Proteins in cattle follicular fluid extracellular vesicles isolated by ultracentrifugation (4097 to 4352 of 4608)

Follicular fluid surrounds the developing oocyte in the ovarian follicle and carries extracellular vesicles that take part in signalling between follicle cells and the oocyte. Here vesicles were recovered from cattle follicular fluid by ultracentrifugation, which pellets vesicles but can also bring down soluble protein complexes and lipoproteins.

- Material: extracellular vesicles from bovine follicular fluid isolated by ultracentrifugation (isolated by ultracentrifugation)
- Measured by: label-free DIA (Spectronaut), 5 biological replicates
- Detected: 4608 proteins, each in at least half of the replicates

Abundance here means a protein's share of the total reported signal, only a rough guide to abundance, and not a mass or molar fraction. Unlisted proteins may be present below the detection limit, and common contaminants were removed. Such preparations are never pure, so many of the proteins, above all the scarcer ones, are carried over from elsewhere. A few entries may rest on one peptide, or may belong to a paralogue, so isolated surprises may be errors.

4097. DNA polymerase epsilon 4, accessory subunit (POLE4): 7.4 ppm, seen in 3 of 5
4098. Phosphatidylinositol 3-kinase regulatory subunit alpha (PIK3R1): 7.4 ppm, seen in 4 of 5
4099. Proteasome assembly chaperone 4 (PSMG4): 7.4 ppm
4100. TAO kinase 1 (TAOK1): 7.4 ppm, seen in 4 of 5
4101. ER lumen protein-retaining receptor (KDELR2): 7.4 ppm
4102. Cytosolic iron-sulfur assembly component 2B (CIAO2B): 7.4 ppm
4103. N-myc downstream regulated 1 (NDRG1): 7.4 ppm
4104. Tight junction associated protein 1 (TJAP1): 7.4 ppm
4105. RING-type E3 ubiquitin transferase (ZNF598): 7.4 ppm
4106. Sperm associated antigen 7 (SPAG7): 7.4 ppm, seen in 3 of 5
4107. Septin (KIF3A): 7.4 ppm
4108. CTTNBP2 N-terminal like (CTTNBP2NL): 7.4 ppm
4109. MutL homolog 1 (MLH1): 7.3 ppm, seen in 4 of 5
4110. Importin-13 (IPO13): 7.3 ppm
4111. EF-hand domain family member D2 (EFHD2): 7.3 ppm, seen in 3 of 5
4112. Ly1 antibody reactive (LYAR): 7.3 ppm
4113. Phosphofurin acidic cluster sorting protein 2 (PACS2): 7.3 ppm
4114. Family with sequence similarity 189 member A1 (FAM189A1): 7.3 ppm, seen in 4 of 5
4115. Adenosine deaminase RNA specific (ADAR): 7.3 ppm
4116. Leucine rich repeats and calponin homology domain containing 2 (LRCH2): 7.3 ppm
4117. Trafficking protein particle complex 10 (TRAPPC10): 7.3 ppm
4118. Papilin, proteoglycan like sulfated glycoprotein (PAPLN): 7.3 ppm
4119. Neurexin 2 (NRXN2): 7.3 ppm, seen in 4 of 5
4120. Src homology 2 domain containing F (SHF): 7.2 ppm, seen in 4 of 5
4121. CWC27 spliceosome associated cyclophilin (CWC27): 7.2 ppm, seen in 4 of 5
4122. Zinc finger CCCH-type containing 7B (ZC3H7B): 7.2 ppm
4123. DNA polymerase delta subunit 2 (POLD2): 7.2 ppm
4124. FAM20B glycosaminoglycan xylosylkinase (FAM20B): 7.2 ppm
4125. gamma-butyrobetaine dioxygenase (BBOX1): 7.2 ppm, seen in 3 of 5
4126. peptidylprolyl isomerase (FKBP8): 7.2 ppm
4127. UMP-CMP kinase (CMPK1): 7.2 ppm
4128. Apolipoprotein A5 (APOA5): 7.2 ppm
4129. U3 small nucleolar RNA-associated protein 15 homolog (UTP15): 7.2 ppm
4130. Jumping translocation breakpoint (JTB): 7.1 ppm, seen in 3 of 5
4131. Intraflagellar transport protein 56 (TTC26): 7.1 ppm, seen in 3 of 5
4132. UFM1 specific peptidase 2 (UFSP2): 7.1 ppm
4133. Uncharacterized protein (A0A4W2IC30): 7.1 ppm
4134. Palmitoyltransferase (ZDHHC3): 7.1 ppm, seen in 3 of 5
4135. trans-L-3-hydroxyproline dehydratase (L3HYPDH): 7.1 ppm
4136. Kinetochore protein SPC25 (SPC25): 7.1 ppm
4137. Intraflagellar transport 172 (IFT172): 7.1 ppm
4138. 60 kDa heat shock protein, mitochondrial (HSPD1): 7.1 ppm
4139. Cadherin 6 (CDH6): 7.1 ppm, seen in 3 of 5
4140. Tripartite motif-containing protein 26 (TRIM26): 7 ppm, seen in 4 of 5
4141. Acetoacetyl-CoA synthetase (AACS): 7 ppm
4142. Inositol polyphosphate-5-phosphatase K (INPP5K): 7 ppm
4143. Dipeptidyl peptidase 7 (DPP7): 7 ppm
4144. Isocitrate dehydrogenase (IDH3B): 7 ppm, seen in 3 of 5
4145. General transcription factor IIIC subunit 5 (GTF3C5): 7 ppm, seen in 3 of 5
4146. Arf-GAP with coiled-coil, ANK repeat and PH domain-containing protein (ACAP2): 7 ppm, seen in 4 of 5
4147. Growth/differentiation factor 8 (MSTN): 7 ppm
4148. Misshapen like kinase 1 (MINK1): 6.9 ppm
4149. Leucine rich repeat containing G protein-coupled receptor 4 (LGR4): 6.9 ppm, seen in 3 of 5
4150. Ribosomal protein S6 kinase B2 (RPS6KB2): 6.9 ppm, seen in 3 of 5
4151. Cleavage stimulation factor 50 kDa subunit (CSTF1): 6.9 ppm
4152. phosphatidylinositol-4,5-bisphosphate 3-kinase (PIK3CA): 6.9 ppm
4153. SIN3 transcription regulator family member A (SIN3A): 6.9 ppm
4154. Serine/threonine kinase 16 (STK16): 6.9 ppm, seen in 4 of 5
4155. Endothelial differentiation related factor 1 (EDF1): 6.9 ppm, seen in 4 of 5
4156. RAD51 paralog B (RAD51B): 6.9 ppm, seen in 4 of 5
4157. FGF1 intracellular binding protein (FIBP): 6.8 ppm
4158. GIT ArfGAP 2 (GIT2): 6.8 ppm, seen in 4 of 5
4159. Mitochondrial ribosome associated GTPase 1 (PAOX): 6.8 ppm, seen in 3 of 5
4160. von Willebrand factor (VWF): 6.8 ppm, seen in 3 of 5
4161. Hippocalcin like 1 (HPCAL1): 6.8 ppm
4162. Protein IMPACT (IMPACT): 6.8 ppm, seen in 4 of 5
4163. Sphingosine-1-phosphate lyase 1 (SGPL1): 6.8 ppm, seen in 3 of 5
4164. 2-aminoethanethiol dioxygenase (ADO): 6.8 ppm
4165. Zinc finger CCCH domain-containing protein 14 (ZC3H14): 6.8 ppm
4166. CAP-Gly domain containing linker protein 1 (CLIP1): 6.7 ppm, seen in 4 of 5
4167. Tropomodulin 3 (TMOD3): 6.7 ppm, seen in 3 of 5
4168. Ring finger protein 115 (PDZK1): 6.7 ppm
4169. Family with sequence similarity 174 member A (FAM174A): 6.7 ppm
4170. E1A binding protein p400 (EP400): 6.7 ppm
4171. Glycerol-3-phosphate acyltransferase 4 (GPAT4): 6.7 ppm, seen in 3 of 5
4172. Cleavage and polyadenylation specific factor 3 (CPSF3): 6.7 ppm
4173. Angel homolog 1 (ANGEL1): 6.7 ppm
4174. Hermansky-Pudlak syndrome 6 protein homolog (HPS6): 6.7 ppm
4175. Talin 2 (TLN2): 6.7 ppm
4176. Leucine-rich repeat and WD repeat-containing protein 1 (LRWD1): 6.7 ppm
4177. GATA binding protein 4 (NEIL2): 6.6 ppm
4178. Peroxiredoxin 3 (PRDX3): 6.6 ppm
4179. Solute carrier family 39 member 7 (SLC39A7): 6.6 ppm, seen in 4 of 5
4180. GDP-D-glucose phosphorylase 1 (GDPGP1): 6.6 ppm
4181. Calcium binding protein 39 (CAB39): 6.6 ppm
4182. WIZ zinc finger (WIZ): 6.6 ppm, seen in 3 of 5
4183. non-specific serine/threonine protein kinase (STK3): 6.6 ppm
4184. Microtubule interacting and trafficking domain containing 1 (MITD1): 6.6 ppm, seen in 3 of 5
4185. COP1 E3 ubiquitin ligase (COP1): 6.6 ppm
4186. Trafficking protein particle complex 6A (TRAPPC6A): 6.6 ppm
4187. TRAF-type zinc finger domain containing 1 (TRAFD1): 6.6 ppm, seen in 3 of 5
4188. Delta-like protein (DLL4): 6.6 ppm, seen in 4 of 5
4189. 5'-(N(7)-methylguanosine 5'-triphospho)-[mRNA] hydrolase (DCP1A): 6.6 ppm
4190. Zinc finger CCCH-type containing, antiviral 1 like (ZC3HAV1L): 6.5 ppm, seen in 4 of 5
4191. Zinc finger CCCH-type containing 18 (ZC3H18): 6.5 ppm
4192. Ubiquitin-like protein 5 (UBL5): 6.5 ppm, seen in 4 of 5
4193. Interferon-induced transmembrane protein 3-like (LOC113889031): 6.5 ppm, seen in 4 of 5
4194. E3 ubiquitin-protein ligase (UBR3): 6.5 ppm
4195. Nucleoporin 155 (NUP155): 6.5 ppm
4196. Formin like 2 (FMNL2): 6.5 ppm
4197. 60S ribosomal export protein NMD3 (NMD3): 6.5 ppm
4198. Solute carrier family 4 member 1 adaptor protein (SLC4A1AP): 6.5 ppm
4199. Leucine zipper like transcription regulator 1 (LZTR1): 6.5 ppm, seen in 4 of 5
4200. Symplekin (SYMPK): 6.5 ppm
4201. Acyl-CoA synthetase family member 2 (ACSF2): 6.5 ppm, seen in 4 of 5
4202. Ribonuclease P/MRP subunit p38 (RPP38): 6.4 ppm, seen in 4 of 5
4203. Kinase D interacting substrate 220 (KIDINS220): 6.4 ppm, seen in 4 of 5
4204. Cyclin-dependent kinase 7 (CDK7): 6.4 ppm, seen in 4 of 5
4205. Collagen type XXVIII alpha 1 chain (A0A4W2I7G9): 6.4 ppm
4206. LRR binding FLII interacting protein 2 (LRRFIP2): 6.4 ppm, seen in 3 of 5
4207. Arylsulfatase G (ARSG): 6.4 ppm
4208. Protein O-mannose kinase (POMK): 6.4 ppm
4209. Tetratricopeptide repeat domain 39B (TTC39B): 6.4 ppm
4210. Neural precursor cell expressed, developmentally down-regulated 9 (NEDD9): 6.4 ppm, seen in 3 of 5
4211. Ragulator complex protein LAMTOR1 (LAMTOR1): 6.4 ppm
4212. Putative tRNA (cytidine(32)/guanosine(34)-2'-O)-methyltransferase (FTSJ1): 6.4 ppm
4213. Factor VIII intron 22 protein-like (LOC113887381): 6.4 ppm
4214. Rac family small GTPase 2 (RAC2): 6.4 ppm
4215. U6 snRNA-associated Sm-like protein LSm1 (LSM1): 6.4 ppm, seen in 4 of 5
4216. Adenylate cyclase 9 (ADCY9): 6.4 ppm, seen in 4 of 5
4217. BMP2 inducible kinase (BMP2K): 6.4 ppm, seen in 3 of 5
4218. heme oxygenase (biliverdin-producing) (HMOX2): 6.4 ppm, seen in 4 of 5
4219. O-phosphoseryl-tRNA(Sec) selenium transferase (SEPSECS): 6.3 ppm
4220. Acireductone dioxygenase (ADI1): 6.3 ppm, seen in 4 of 5
4221. Protein rogdi homolog (ROGDI): 6.3 ppm
4222. Protein Abitram (ABITRAM): 6.3 ppm, seen in 4 of 5
4223. Proteasome subunit beta (PSMB8): 6.3 ppm
4224. Phosphate regulating endopeptidase homolog X-linked (PHEX): 6.3 ppm, seen in 3 of 5
4225. RNA polymerase III subunit E (POLR3E): 6.3 ppm
4226. Adhesion G-protein coupled receptor G1 (ADGRG1): 6.2 ppm, seen in 3 of 5
4227. Phosphatidylinositol 4-kinase type 2 (PI4K2B): 6.2 ppm, seen in 4 of 5
4228. Cytoplasmic protein (NCK2): 6.2 ppm, seen in 4 of 5
4229. Ring finger protein 25 (RNF25): 6.2 ppm, seen in 4 of 5
4230. Vesicle transport protein USE1 (USE1): 6.2 ppm, seen in 4 of 5
4231. Ashwin (C2orf49): 6.2 ppm
4232. RNA helicase (DHX40): 6.2 ppm
4233. GABA type A receptor-associated protein (GABARAP): 6.2 ppm
4234. Nucleobindin 2 (NUCB2): 6.2 ppm, seen in 4 of 5
4235. Ubiquitin conjugating enzyme E2 S (UBE2S): 6.2 ppm
4236. Chromosome 15 C11orf96 homolog (C11orf96): 6.2 ppm
4237. Muscleblind like splicing regulator 2 (MBNL2): 6.2 ppm, seen in 4 of 5
4238. Serine/threonine-protein phosphatase 2A 56 kDa regulatory subunit (PPP2R5A): 6.1 ppm
4239. inositol-phosphate phosphatase (IMPA1): 6.1 ppm
4240. Rho GTPase activating protein 31 (ARHGAP31): 6.1 ppm, seen in 3 of 5
4241. DSN1 component of MIS12 kinetochore complex (DSN1): 6.1 ppm, seen in 3 of 5
4242. Histidine triad nucleotide binding protein 3 (HINT3): 6.1 ppm, seen in 4 of 5
4243. Ribosomal protein S6 kinase (RPS6KA1): 6.1 ppm
4244. Secreted frizzled related protein 1 (SFRP1): 6.1 ppm, seen in 4 of 5
4245. RNA binding motif protein 7 (RBM7): 6.1 ppm
4246. TBC1 domain family member 24 (TBC1D24): 6.1 ppm, seen in 3 of 5
4247. SH3 domain-binding protein 5 (SH3BP5L): 6 ppm, seen in 4 of 5
4248. Sterile alpha motif domain containing 4B (SAMD4B): 6 ppm
4249. Neurochondrin (NCDN): 6 ppm
4250. Elongator complex protein 5 (ELP5): 6 ppm, seen in 3 of 5
4251. C-C motif chemokine ligand 25 (CCL25): 6 ppm
4252. Integrin subunit alpha 9 (ITGA9): 5.9 ppm, seen in 3 of 5
4253. Mediator of DNA damage checkpoint 1 (MDC1): 5.9 ppm
4254. DnaJ heat shock protein family (Hsp40) member C17 (DNAJC17): 5.9 ppm, seen in 4 of 5
4255. Vacuolar protein sorting-associated protein 41 homolog (VPS41): 5.9 ppm
4256. Transmembrane protein 59 (TMEM59): 5.9 ppm
4257. Ubiquitin specific peptidase 35 (USP35): 5.9 ppm
4258. Cytoplasmic dynein 2 light intermediate chain 1 (DYNC2LI1): 5.9 ppm, seen in 4 of 5
4259. RNA demethylase ALKBH5 (ALKBH5): 5.9 ppm
4260. Enah/Vasp-like (EVL): 5.9 ppm
4261. Transcription factor 25 (TCF25): 5.9 ppm
4262. Mediator of RNA polymerase II transcription subunit 15 (MED15): 5.8 ppm
4263. HAUS augmin like complex subunit 7 (HAUS7): 5.8 ppm
4264. Ceramide transfer protein (CERT1): 5.8 ppm, seen in 3 of 5
4265. LPS responsive beige-like anchor protein (LRBA): 5.8 ppm
4266. ALG1 chitobiosyldiphosphodolichol beta-mannosyltransferase (ALG1): 5.8 ppm, seen in 3 of 5
4267. Early endosome antigen 1 (EEA1): 5.8 ppm, seen in 4 of 5
4268. DEAH-box helicase 32 (putative) (DHX32): 5.8 ppm
4269. GPN-loop GTPase 2 (GPN2): 5.8 ppm
4270. Zinc finger CCCH-type with G patch domain-containing protein (ZGPAT): 5.7 ppm, seen in 3 of 5
4271. Retinol saturase (RETSAT): 5.7 ppm, seen in 4 of 5
4272. KIF-binding protein (KIFBP): 5.7 ppm
4273. DCN1-like protein (DCUN1D5): 5.7 ppm, seen in 3 of 5
4274. Protein cereblon (CRBN): 5.7 ppm, seen in 4 of 5
4275. 2'-phosphotransferase (TRPT1): 5.7 ppm, seen in 3 of 5
4276. Leucine rich repeats and calponin homology domain containing 3 (LRCH3): 5.7 ppm
4277. Acetyltransferase component of pyruvate dehydrogenase complex (DLAT): 5.7 ppm, seen in 3 of 5
4278. Perilipin (PLIN3): 5.7 ppm
4279. Protocadherin gamma-C4 (LOC113895237): 5.7 ppm, seen in 4 of 5
4280. Cilia- and flagella-associated protein 300 (CFAP300): 5.6 ppm, seen in 3 of 5
4281. Selenoprotein O (SELENOO): 5.6 ppm
4282. Calcium-transporting ATPase (ATP2C1): 5.6 ppm
4283. RNA helicase (DHX38): 5.6 ppm
4284. Twinfilin actin binding protein 2 (TWF2): 5.6 ppm
4285. Translation machinery-associated protein 7 (LOC113893324): 5.6 ppm, seen in 4 of 5
4286. N(alpha)-acetyltransferase 40, NatD catalytic subunit (NAA40): 5.6 ppm, seen in 4 of 5
4287. Leucine rich repeat containing 14 (LRRC14): 5.6 ppm, seen in 3 of 5
4288. PDZ domain containing 2 (PDZD2): 5.5 ppm
4289. X-linked inhibitor of apoptosis (XIAP): 5.5 ppm, seen in 4 of 5
4290. RALBP1 associated Eps domain containing 2 (REPS2): 5.5 ppm, seen in 3 of 5
4291. Transcription elongation factor (TCEA3): 5.5 ppm, seen in 4 of 5
4292. 1-phosphatidylinositol 4,5-bisphosphate phosphodiesterase (PLCB3): 5.5 ppm
4293. EBNA1 binding protein 2 (EBNA1BP2): 5.5 ppm
4294. Ubiquitin conjugating enzyme E2 Q1 (UBE2Q1): 5.5 ppm
4295. Acidic leucine-rich nuclear phosphoprotein 32 family member (ANP32E): 5.5 ppm, seen in 4 of 5
4296. RING-type E3 ubiquitin transferase (RAD18): 5.5 ppm, seen in 4 of 5
4297. glutathione transferase (LOC113907258): 5.5 ppm
4298. 2-(3-amino-3-carboxypropyl)histidine synthase subunit 1 (DPH1): 5.4 ppm
4299. Clusterin associated protein 1 (CLUAP1): 5.4 ppm
4300. Ubiquitin carboxyl-terminal hydrolase (USP11): 5.4 ppm
4301. Meiosis regulator for oocyte development (MIOS): 5.4 ppm
4302. F-box protein 3 (FBXO3): 5.4 ppm, seen in 4 of 5
4303. Mediator of RNA polymerase II transcription subunit 24 (MED24): 5.4 ppm, seen in 4 of 5
4304. RGP1 homolog, RAB6A GEF complex partner 1 (RGP1): 5.4 ppm, seen in 3 of 5
4305. Biorientation of chromosomes in cell division 1 like 1 (BOD1L1): 5.4 ppm
4306. Mediator of RNA polymerase II transcription subunit 8 (ELOVL1): 5.4 ppm, seen in 4 of 5
4307. P2X purinoceptor (P2RX4): 5.4 ppm, seen in 3 of 5
4308. G patch domain-containing protein 11 (GPATCH11): 5.4 ppm
4309. CCR4-NOT transcription complex subunit 4 (CNOT4): 5.4 ppm, seen in 3 of 5
4310. Nucleoporin 153 (KIF13A): 5.4 ppm
4311. Retinol dehydrogenase 14 (LOC113901539): 5.4 ppm, seen in 3 of 5
4312. SHC adaptor protein 1 (SHC1): 5.3 ppm, seen in 3 of 5
4313. Oxysterol-binding protein (OSBPL1A): 5.3 ppm
4314. RING-type E3 ubiquitin transferase (RNF2): 5.3 ppm
4315. FYVE, RhoGEF and PH domain containing 5 (FGD5): 5.3 ppm
4316. Vacuolar protein sorting 13 homolog A (VPS13A): 5.3 ppm
4317. Platelet-derived growth factor receptor-like protein (PDGFRL): 5.3 ppm, seen in 3 of 5
4318. SURP and G-patch domain containing 1 (SUGP1): 5.3 ppm, seen in 3 of 5
4319. VPS35 endosomal protein-sorting factor-like (VPS35L): 5.2 ppm
4320. G protein subunit beta 4 (GNB4): 5.2 ppm, seen in 4 of 5
4321. Roundabout guidance receptor 1 (ROBO1): 5.2 ppm
4322. Ubiquitin specific peptidase 19 (USP19): 5.2 ppm
4323. Amyloid beta precursor protein binding family B member 1 (APBB1): 5.2 ppm, seen in 4 of 5
4324. Potassium channel tetramerization domain containing 18 (KCTD18): 5.2 ppm
4325. Flavin containing dimethylaniline monoxygenase 5 (PRKAB2): 5.2 ppm
4326. Golgi transport 1B (GOLT1B): 5.2 ppm, seen in 4 of 5
4327. PHD finger protein 14 (PHF14): 5.2 ppm
4328. HECT-type E3 ubiquitin transferase (UBE3B): 5.2 ppm, seen in 3 of 5
4329. Interferon regulatory factor 2 binding protein like (IRF2BPL): 5.2 ppm, seen in 4 of 5
4330. Centrosomal protein 295 (CEP295): 5.2 ppm, seen in 4 of 5
4331. Protein phosphatase, Mg2+/Mn2+ dependent 1F (PPM1F): 5.2 ppm, seen in 3 of 5
4332. Ribosomal RNA processing 1 (RRP1): 5.1 ppm, seen in 3 of 5
4333. M-phase phosphoprotein 6 (MPHOSPH6): 5.1 ppm, seen in 4 of 5
4334. Chromosome 23 C6orf47 homolog (C23H6orf47): 5.1 ppm
4335. Zinc finger CCCH-type containing 4 (ZC3H4): 5.1 ppm, seen in 4 of 5
4336. Claudin domain containing 1 (CLDND1): 5.1 ppm, seen in 3 of 5
4337. WW domain binding protein 11 (WBP11): 5.1 ppm, seen in 4 of 5
4338. Solute carrier family 30 member 6 (SLC30A6): 5.1 ppm, seen in 3 of 5
4339. Survival motor neuron domain containing 1 (SMNDC1): 5.1 ppm, seen in 4 of 5
4340. SS nuclear autoantigen 1 (SSNA1): 5 ppm
4341. RING-type E3 ubiquitin transferase (RC3H1): 5 ppm
4342. Phosphatidylinositol-4-phosphate 5-kinase type 1 gamma (PIP5K1C): 5 ppm, seen in 4 of 5
4343. Pescadillo homolog (PES1): 5 ppm, seen in 3 of 5
4344. Phosphatase and actin regulator 4 (PHACTR4): 5 ppm
4345. Vacuolar fusion protein MON1 homolog (MON1B): 5 ppm
4346. Zinc finger and BTB domain containing 20 (ZBTB20): 5 ppm, seen in 3 of 5
4347. SWI/SNF-related matrix-associated actin-dependent regulator of chromatin subfamily A-like protein 1 (SMARCAL1): 5 ppm
4348. Ribonuclease H2 subunit B (RNASEH2B): 5 ppm, seen in 4 of 5
4349. Solute carrier family 30 member 1 (SLC30A1): 5 ppm
4350. Tyrosine-protein kinase (FER): 4.9 ppm, seen in 4 of 5
4351. Pseudouridine synthase 1 (PUS1): 4.9 ppm, seen in 4 of 5
4352. Phosphate transporter (SLC20A1): 4.9 ppm, seen in 3 of 5